## LOC_Os03g56670, Photosystem I reaction center subunit III, Oryza sativa [Q8S7H8]

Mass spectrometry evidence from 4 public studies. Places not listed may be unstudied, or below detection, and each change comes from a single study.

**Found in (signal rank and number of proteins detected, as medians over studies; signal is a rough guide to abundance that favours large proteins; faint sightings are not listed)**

• leaf: rank 84 of 2900 (3 studies, 62 to 110)
• shoot: rank 240 of 4300 (1 study)
• shoot (Oryza sativa with Rhizoctonia solani): rank 240 of 4300 (1 study)
• leaf (Oryza sativa with Schizotetranychus oryzae): rank 130 of 510 (1 study)
• leaf (Oryza sativa with Magnaporthe oryzae): rank 340 of 2300 (1 study)

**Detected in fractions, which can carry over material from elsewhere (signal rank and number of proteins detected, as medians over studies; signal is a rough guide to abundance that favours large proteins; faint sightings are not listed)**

• shoot, extracellular vesicles (Oryza sativa with Rhizoctonia solani): rank 56 of 3300 (1 study)
• shoot, extracellular vesicles: rank 130 of 3900 (1 study)